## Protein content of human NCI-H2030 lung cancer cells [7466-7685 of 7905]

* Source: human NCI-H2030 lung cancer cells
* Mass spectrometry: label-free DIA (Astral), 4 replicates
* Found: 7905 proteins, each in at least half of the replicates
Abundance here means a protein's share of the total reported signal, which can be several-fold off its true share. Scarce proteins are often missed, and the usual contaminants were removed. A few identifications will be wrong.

rank	gene	protein_id	protein	abundance (ppm)
7466	ABCC10	Q5T3U5	ATP-binding cassette sub-family C member 10	0.93
7467	MFSD9	Q8NBP5	Major facilitator superfamily domain-containing protein 9	0.93
7468	ZFYVE9	O95405	Zinc finger FYVE domain-containing protein 9	0.92
7469	PKN3	Q6P5Z2	Serine/threonine-protein kinase N3	0.91
7470	TMEM128	Q5BJH2	Transmembrane protein 128	0.91
7471	TAF1A	Q15573	TATA box-binding protein-associated factor RNA polymerase I subunit A	0.91
7472	MBTD1	Q05BQ5	MBT domain-containing protein 1	0.9
7473	SMOC1	Q9H4F8	SPARC-related modular calcium-binding protein 1	0.9
7474	CNNM2	Q9H8M5	Metal transporter CNNM2	0.9
7475	NADK	O95544	NAD kinase	0.9
7476	RFXAP	O00287	Regulatory factor X-associated protein	0.9
7477	ODC1	P11926	Ornithine decarboxylase	0.9
7478	HENMT1	Q5T8I9	Small RNA 2'-O-methyltransferase	0.89
7479	AKR1C3	P42330	Aldo-keto reductase family 1 member C3	0.89
7480	JMJD4	Q9H9V9	2-oxoglutarate and iron-dependent oxygenase JMJD4	0.89
7481	SNTB1	Q13884	Beta-1-syntrophin	0.89
7482	SLX4IP	Q5VYV7	Protein SLX4IP	0.89
7483	FANCB	Q8NB91	Fanconi anemia group B protein	0.89
7484	ZMIZ2	Q8NF64	Zinc finger MIZ domain-containing protein 2	0.88
7485	CD109	Q6YHK3	CD109 antigen	0.88
7486	CARD10	Q9BWT7	Caspase recruitment domain-containing protein 10	0.88
7487	ADAT2	Q7Z6V5	tRNA-specific adenosine deaminase 2	0.88
7488	FAM219B	Q5XKK7	Protein FAM219B	0.87
7489	FRS2	Q8WU20	Fibroblast growth factor receptor substrate 2	0.87
7490	NOL4L	Q96MY1	Nucleolar protein 4-like	0.86
7491	MRFAP1L2	B2RBV5	MORF4 family associated protein 1 like 2	0.86
7492	UQCC5	Q8WVI0	Ubiquinol-cytochrome c reductase complex assembly factor 5	0.85
7493	SGCB	Q16585	Beta-sarcoglycan	0.85
7494	FANCL	Q9NW38	E3 ubiquitin-protein ligase FANCL	0.85
7495	UBE2Q2	Q8WVN8	Ubiquitin-conjugating enzyme E2 Q2	0.84
7496	SBF2	Q86WG5	Myotubularin-related protein 13	0.84
7497	FAM222B	Q8WU58	Protein FAM222B	0.84
7498	CAPN15	O75808	Calpain-15	0.83
7499	ROBO1	Q9Y6N7	Roundabout homolog 1	0.83
7500	SEMA6B	Q9H3T3	Semaphorin-6B	0.83
7501	ZNF184	Q99676	Zinc finger protein 184	0.83
7502	ZNF646	O15015	Zinc finger protein 646	0.83
7503	RAB40C	Q96S21	Ras-related protein Rab-40C	0.82
7504	HYCC2	Q8IXS8	Hyccin 2	0.82
7505	UGT8	Q16880	2-hydroxyacylsphingosine 1-beta-galactosyltransferase	0.82
7506	IP6K2	Q9UHH9	Inositol hexakisphosphate kinase 2	0.82
7507	RIPK4	P57078	Receptor-interacting serine/threonine-protein kinase 4	0.82
7508	GSTO2	Q9H4Y5	Glutathione S-transferase omega-2	0.82
7509	TGFBR2	P37173	TGF-beta receptor type-2	0.81
7510	ZDHHC18	Q9NUE0	Palmitoyltransferase ZDHHC18	0.81
7511	SSH2	Q76I76	Protein phosphatase Slingshot homolog 2	0.81
7512	CLYBL	Q8N0X4	Citramalyl-CoA lyase, mitochondrial	0.81
7513	CCDC85B	Q15834	Coiled-coil domain-containing protein 85B	0.81
7514	TRERF1	Q96PN7	Transcriptional-regulating factor 1	0.81
7515	PHLPP1	O60346	PH domain leucine-rich repeat-containing protein phosphatase 1	0.81
7516	ATG4C	Q96DT6	Cysteine protease ATG4C	0.8
7517	AKAP7	Q9P0M2	A-kinase anchor protein 7 isoform gamma	0.8
7518	OGG1	O15527	N-glycosylase/DNA lyase	0.8
7519	FZD7	O75084	Frizzled-7	0.8
7520	PTOV1	Q86YD1	Prostate tumor-overexpressed gene 1 protein	0.8
7521	TPGS1	Q6ZTW0	Tubulin polyglutamylase complex subunit 1	0.8
7522	ZFP64	Q9NTW7	Zinc finger protein 64	0.79
7523	CHST12	Q9NRB3	Carbohydrate sulfotransferase 12	0.79
7524	RPUSD1	Q9UJJ7	RNA pseudouridylate synthase domain-containing protein 1	0.79
7525	REX1BD	Q96EN9	Required for excision 1-B domain-containing protein	0.79
7526	TRAK2	O60296	Trafficking kinesin-binding protein 2	0.79
7527	FAM76B	Q5HYJ3	Protein FAM76B	0.79
7528	C9orf50	Q5SZB4	Uncharacterized protein C9orf50	0.78
7529	B4GALT5	O43286	Beta-1,4-galactosyltransferase 5	0.78
7530	NAIF1	Q69YI7	Nuclear apoptosis-inducing factor 1	0.78
7531	ZNF410	Q86VK4	Zinc finger protein 410	0.78
7532	RHOV	Q96L33	Rho-related GTP-binding protein RhoV	0.78
7533	MTF1	Q14872	Metal regulatory transcription factor 1	0.78
7534	CPE	P16870	Carboxypeptidase E	0.77
7535	LRRC45	Q96CN5	Leucine-rich repeat-containing protein 45	0.77
7536	TRNAU1AP	Q9NX07	tRNA selenocysteine 1-associated protein 1	0.77
7537	DNMT3B	Q9UBC3	DNA (cytosine-5)-methyltransferase 3B	0.77
7538	PTPMT1	Q8WUK0	Phosphatidylglycerophosphatase and protein-tyrosine phosphatase 1	0.77
7539	ALG12	Q9BV10	Dol-P-Man:Man(7)GlcNAc(2)-PP-Dol alpha-1,6-mannosyltransferase	0.76
7540	SLF1	Q9BQI6	SMC5-SMC6 complex localization factor protein 1	0.76
7541	PLEKHH3	Q7Z736	Pleckstrin homology domain-containing family H member 3	0.76
7542	MROH6	A6NGR9	Maestro heat-like repeat-containing protein family member 6	0.76
7543	ABCA3	Q99758	Phospholipid-transporting ATPase ABCA3	0.76
7544	PIGO	Q8TEQ8	GPI ethanolamine phosphate transferase 3, catalytic subunit	0.75
7545	RYBP	Q8N488	RING1 and YY1-binding protein	0.75
7546	CEP83	Q9Y592	Centrosomal protein of 83 kDa	0.75
7547	SCAND1	P57086	SCAN domain-containing protein 1	0.75
7548	EPHB2	P29323	Ephrin type-B receptor 2	0.75
7549	NAGS	Q8N159	N-acetylglutamate synthase, mitochondrial	0.75
7550	FHOD3	Q2V2M9	FH1/FH2 domain-containing protein 3	0.75
7551	SLC25A37	Q9NYZ2	Mitoferrin-1	0.74
7552	TAF11	Q15544	Transcription initiation factor TFIID subunit 11	0.74
7553	PLEKHA1	Q9HB21	Pleckstrin homology domain-containing family A member 1	0.74
7554	THAP4	Q8WY91	Peroxynitrite isomerase THAP4	0.73
7555	PKNOX1	P55347	Homeobox protein PKNOX1	0.73
7556	TPP1	O14773	Tripeptidyl-peptidase 1	0.73
7557	KLF3/KLF12	P57682	Krueppel-like factor 3	0.72
7558	SYNE4	Q8N205	Nesprin-4	0.72
7559	DMWD	Q09019	Dystrophia myotonica WD repeat-containing protein	0.72
7560	SECISBP2	Q96T21	Selenocysteine insertion sequence-binding protein 2	0.72
7561	AP5B1	Q2VPB7	AP-5 complex subunit beta-1	0.71
7562	EPOP	A6NHQ4	Elongin BC and Polycomb repressive complex 2-associated protein	0.71
7563	ZNF319	Q9P2F9	Zinc finger protein 319	0.71
7564	CDC42EP2	O14613	Cdc42 effector protein 2	0.7
7565	RNF187	Q5TA31	E3 ubiquitin-protein ligase RNF187	0.7
7566	RARB	P10826	Retinoic acid receptor beta	0.7
7567	LMBR1	Q8WVP7	Limb region 1 protein homolog	0.7
7568	CEP95	Q96GE4	Centrosomal protein of 95 kDa	0.69
7569	INIP	Q9NRY2	SOSS complex subunit C	0.69
7570	DUSP22	Q9NRW4	Dual specificity protein phosphatase 22	0.69
7571	MANEAL	Q5VSG8	Glycoprotein endo-alpha-1,2-mannosidase-like protein	0.69
7572	SHARPIN	Q9H0F6	Sharpin	0.68
7573	RNF167	Q9H6Y7	E3 ubiquitin-protein ligase RNF167	0.68
7574	CPA4	Q9UI42	Carboxypeptidase A4	0.68
7575	ASB3	Q9Y575	Ankyrin repeat and SOCS box protein 3	0.67
7576	SNAP47	Q5SQN1	Synaptosomal-associated protein 47	0.67
7577	ZNF7	P17097	Zinc finger protein 7	0.66
7578	SSBP3	Q9BWW4	Single-stranded DNA-binding protein 3	0.66
7579	DENND1A	Q8TEH3	DENN domain-containing protein 1A	0.66
7580	FAN1	Q9Y2M0	Fanconi-associated nuclease 1	0.66
7581	ASH1L	Q9NR48	Histone-lysine N-methyltransferase ASH1L	0.65
7582	DHX58	Q96C10	ATP-dependent RNA helicase DHX58	0.65
7583	SETD1B	Q9UPS6	Histone-lysine N-methyltransferase SETD1B	0.65
7584	FOXC1	Q12948	Forkhead box protein C1	0.64
7585	ZNRF1	Q8ND25	E3 ubiquitin-protein ligase ZNRF1	0.64
7586	PEX10	O60683	Peroxisome biogenesis factor 10	0.64
7587	CLCN2	P51788	Chloride channel protein 2	0.64
7588	PCNX3	Q9H6A9	Pecanex-like protein 3	0.63
7589	ENTPD7	Q9NQZ7	Ectonucleoside triphosphate diphosphohydrolase 7	0.63
7590	PSD3	Q9NYI0	PH and SEC7 domain-containing protein 3	0.62
7591	IFT43	Q96FT9	Intraflagellar transport protein 43 homolog	0.62
7592	NR1H3/NR1H2	Q13133	Oxysterols receptor LXR-alpha	0.62
7593	IQCB1	Q15051	IQ calmodulin-binding motif-containing protein 1	0.62
7594	ARHGEF26	Q96DR7	Rho guanine nucleotide exchange factor 26	0.62
7595	ZKSCAN4	Q969J2	Zinc finger protein with KRAB and SCAN domains 4	0.62
7596	FAM221A	A4D161	Protein FAM221A	0.61
7597	DNAJC14	Q6Y2X3	DnaJ homolog subfamily C member 14	0.61
7598	GABARAPL1	Q9H0R8	Gamma-aminobutyric acid receptor-associated protein-like 1	0.61
7599	NET1	Q7Z628	Neuroepithelial cell-transforming gene 1 protein	0.61
7600	DGKQ	P52824	Diacylglycerol kinase theta	0.61
7601	GLIPR1	P48060	Glioma pathogenesis-related protein 1	0.61
7602	CENPO	Q9BU64	Centromere protein O	0.6
7603	CGRRF1	Q99675	Cell growth regulator with RING finger domain protein 1	0.6
7604	C1orf43	Q9BWL3	Protein C1orf43	0.6
7605	CD99L2	Q8TCZ2	CD99 antigen-like protein 2	0.6
7606	HDAC10	Q969S8	Polyamine deacetylase HDAC10	0.6
7607	PEX7	O00628	Peroxisomal targeting signal 2 receptor	0.6
7608	SLC6A17	Q9H1V8	Sodium-dependent neutral amino acid transporter SLC6A17	0.59
7609	GMCL1	Q96IK5	Germ cell-less protein-like 1	0.59
7610	BMP7	P18075	Bone morphogenetic protein 7	0.59
7611	NUAK2	Q9H093	NUAK family SNF1-like kinase 2	0.59
7612	PPP1R16A	Q96I34	Protein phosphatase 1 regulatory subunit 16A	0.59
7613	SLC35B1	P78383	Solute carrier family 35 member B1	0.59
7614	RALGAPA2	Q2PPJ7	Ral GTPase-activating protein subunit alpha-2	0.58
7615	FBLN1	P23142	Fibulin-1	0.57
7616	CHST7	Q9NS84	Carbohydrate sulfotransferase 7	0.57
7617	LIAT1	Q6ZQX7	Protein LIAT1	0.57
7618	PPP2R3B	Q9Y5P8	Serine/threonine-protein phosphatase 2A regulatory subunit B'' subunit beta	0.57
7619	LRRC8B	Q6P9F7	Volume-regulated anion channel subunit LRRC8B	0.57
7620	CDH11	P55287	Cadherin-11	0.56
7621	ANKS3	Q6ZW76	Ankyrin repeat and SAM domain-containing protein 3	0.56
7622	PWWP3A	Q2TAK8	PWWP domain-containing DNA repair factor 3A	0.56
7623	GAS8	O95995	Dynein regulatory complex subunit 4	0.56
7624	TFE3	P19532	Transcription factor E3	0.56
7625	SIKE1	Q9BRV8	Suppressor of IKBKE 1	0.56
7626	TADA2B	Q86TJ2	Transcriptional adapter 2-beta	0.56
7627	TBC1D7	Q9P0N9	TBC1 domain family member 7	0.56
7628	NAB1	Q13506	NGFI-A-binding protein 1	0.55
7629	RADX	Q6NSI4	RPA-related protein RADX	0.55
7630	NIN	Q8N4C6	Ninein	0.55
7631	GPBP1	Q86WP2	Vasculin	0.55
7632	PRR14L	Q5THK1	Protein PRR14L	0.55
7633	AMER1	Q5JTC6	APC membrane recruitment protein 1	0.55
7634	GKAP1	Q5VSY0	G kinase-anchoring protein 1	0.55
7635	ZBTB14	O43829	Zinc finger and BTB domain-containing protein 14	0.55
7636	PTTG1	O95997	Securin	0.55
7637	RAB30	Q15771	Ras-related protein Rab-30	0.54
7638	GPX3	P22352	Glutathione peroxidase 3	0.54
7639	TRAPPC14	Q8WVR3	Trafficking protein particle complex subunit 14	0.54
7640	CPAP	Q9HC77	Centrosomal P4.1-associated protein	0.53
7641	ZSWIM7	Q19AV6	Zinc finger SWIM domain-containing protein 7	0.53
7642	OAS1	P00973	2'-5'-oligoadenylate synthase 1	0.52
7643	SUCO	Q9UBS9	SUN domain-containing ossification factor	0.52
7644	ZKSCAN3	Q9BRR0	Zinc finger protein with KRAB and SCAN domains 3	0.52
7645	SELENOM	Q8WWX9	Selenoprotein M	0.51
7646	OGDHL	Q9ULD0	2-oxoglutarate dehydrogenase-like, mitochondrial	0.51
7647	MAP3K1	Q13233	Mitogen-activated protein kinase kinase kinase 1	0.51
7648	C3orf33	Q6P1S2	Protein C3orf33	0.51
7649	INO80D	Q53TQ3	INO80 complex subunit D	0.51
7650	BCL7B	Q9BQE9	B-cell CLL/lymphoma 7 protein family member B	0.51
7651	FBXL17	Q9UF56	F-box/LRR-repeat protein 17	0.5
7652	PHLPP2	Q6ZVD8	PH domain leucine-rich repeat-containing protein phosphatase 2	0.5
7653	CEP68	Q76N32	Centrosomal protein of 68 kDa	0.5
7654	KATNBL1	Q9H079	KATNB1-like protein 1	0.5
7655	RAB3IL1	Q8TBN0	Guanine nucleotide exchange factor for Rab-3A	0.5
7656	TTLL5	Q6EMB2	Tubulin polyglutamylase TTLL5	0.49
7657	C12orf57	Q99622	Protein C10	0.49
7658	FHIT	P49789	Bis(5'-adenosyl)-triphosphatase	0.49
7659	WDFY2	Q96P53	WD repeat and FYVE domain-containing protein 2	0.49
7660	RPAIN	Q86UA6	RPA-interacting protein	0.48
7661	FAM199X	Q6PEV8	Protein FAM199X	0.48
7662	ZBTB4	Q9P1Z0	Zinc finger and BTB domain-containing protein 4	0.48
7663	RIC1	Q4ADV7	Guanine nucleotide exchange factor subunit RIC1	0.48
7664	BLOC1S1	P78537	Biogenesis of lysosome-related organelles complex 1 subunit 1	0.48
7665	METTL4	Q8N3J2	N(6)-adenine-specific methyltransferase METTL4	0.48
7666	ASAP3	Q8TDY4	Arf-GAP with SH3 domain, ANK repeat and PH domain-containing protein 3	0.47
7667	NDST2	P52849	Bifunctional heparan sulfate N-deacetylase/N-sulfotransferase 2	0.47
7668	R3HCC1L	Q7Z5L2	Coiled-coil domain-containing protein R3HCC1L	0.47
7669	BAZ2B	Q9UIF8	Bromodomain adjacent to zinc finger domain protein 2B	0.47
7670	TAPBPL	Q9BX59	Tapasin-related protein	0.46
7671	UQCC4	Q4G0I0	Ubiquinol-cytochrome c reductase complex assembly factor 4	0.46
7672	CDPF1	Q6NVV7	Cysteine-rich DPF motif domain-containing protein 1	0.46
7673	DOCK3	Q8IZD9	Dedicator of cytokinesis protein 3	0.46
7674	TBKBP1	A7MCY6	TANK-binding kinase 1-binding protein 1	0.46
7675	TUG1	A0A6I8PU40	Taurine up-regulated 1 protein	0.46
7676	ZNF280D	Q6N043	Zinc finger protein 280D	0.46
7677	C15orf40	Q8WUR7	UPF0235 protein C15orf40	0.45
7678	MINDY4	Q4G0A6	Probable ubiquitin carboxyl-terminal hydrolase MINDY-4	0.45
7679	CEP57	Q86XR8	Centrosomal protein of 57 kDa	0.44
7680	PLSCR4	Q9NRQ2	Phospholipid scramblase 4	0.43
7681	TADA2A	O75478	Transcriptional adapter 2-alpha	0.43
7682	SCOC	Q9UIL1	Short coiled-coil protein	0.43
7683	ZNF639	Q9UID6	Zinc finger protein 639	0.43
7684	SELENOK	Q9Y6D0	Selenoprotein K	0.42
7685	PLPP1	O14494	Phospholipid phosphatase 1	0.42